# Oryza sativa Os02g0785800 Os02g0785800 protein [A0A0P0VQE4]

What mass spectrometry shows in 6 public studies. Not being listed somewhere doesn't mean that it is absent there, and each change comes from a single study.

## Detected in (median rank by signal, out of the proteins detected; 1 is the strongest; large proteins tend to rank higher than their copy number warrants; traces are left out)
seed — #1100 of 6000 (1 study)
seedling — #1100 of 4200 (1 study)
cultured cells — #870 of 1900 (1 study)
leaf — #2000 of 7500 (3 studies, 690 to 2100)
shoot (Oryza sativa with Rhizoctonia solani) — #2500 of 4300 (1 study)
shoot — #2600 of 4300 (1 study)

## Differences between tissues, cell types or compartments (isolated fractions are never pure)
seed vs leaf [Oryza sativa]: 2.2-fold higher (n=3)